# Mth938 domain-containing protein (Aamdc) in Rattus norvegicus

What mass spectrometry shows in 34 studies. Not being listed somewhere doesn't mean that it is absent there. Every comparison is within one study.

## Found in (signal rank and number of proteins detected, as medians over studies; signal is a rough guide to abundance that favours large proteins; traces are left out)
- spermatids	no. 200 of 4200 (1 study)
- spermatocytes	no. 230 of 4300 (1 study)
- testis	no. 740 of 4400 (2 studies, 710 to 760)
- submandibular gland	no. 760 of 4700 (1 study)
- heart	no. 1100 of 4400 (7 studies, 1100 to 1800)
- left ventricle	no. 1600 of 5400 (1 study)
- right ventricle	no. 1600 of 5300 (1 study)
- Sertoli cells	no. 1600 of 4400 (1 study)
- prostate	no. 1500 of 3900 (1 study)
- skeletal muscle	no. 1500 of 3400 (1 study)
- right atrium	no. 2000 of 5700 (1 study)
- kidney tubules	no. 2200 of 5900 (1 study)
- left atrium	no. 2100 of 5600 (1 study)
- cardiomyocytes	no. 2200 of 5500 (1 study)
- PC12 cells	no. 1900 of 3900 (1 study)
- liver	no. 2300 of 4600 (3 studies, 2100 to 2900)
- INS-1E cells	no. 3400 of 10000 (1 study)
- heart left ventricle	no. 2000 of 3400 (3 studies, 990 to 2000)
- neurointermediate lobe of pituitary	no. 3600 of 7400 (2 studies, 3300 to 3900)
- kidney	no. 3600 of 7300 (3 studies, 3200 to 4200)
- hippocampus	no. 3800 of 6800 (4 studies, 2700 to 5800)
- nucleus accumbens	no. 3600 of 5900 (2 studies, 2900 to 4300)
- glomerulus	no. 4000 of 6200 (1 study)
- spinal cord	no. 4200 of 6700 (2 studies, 3900 to 4500)

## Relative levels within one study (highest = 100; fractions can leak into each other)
- testis 100, skeletal muscle 34, kidney 12, lung 6
- fractions of INS-1E cells: cytoplasm 100, whole 56

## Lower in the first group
- Tbx18 transduction vs GFP transduction — neonatal rat ventricular myocytes in culture — 1.7x (n=5)

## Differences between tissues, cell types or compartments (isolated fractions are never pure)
- defect callus with scaffold vs contralateral bone, diabetic rats, 21 days — femoral bone tissue of rats — 1.6x higher (n=4)
- membrane fraction vs total lysate — Rattus norvegicus INS-1E cells — quantified only in total (n=3)
- nucleus vs total lysate — Rattus norvegicus INS-1E cells — quantified only in total (n=3)
- tubules vs glomeruli, after ex vivo perifusion — Rattus norvegicus — 5.8x higher (n=3)
- left atrium vs left ventricle — heart tissue of rats — 1.8x lower (n=3)
- leg muscle vs kidney — Rattus norvegicus — 3x higher (n=4)
- testis vs kidney — Rattus norvegicus — 8.4x higher (n=4)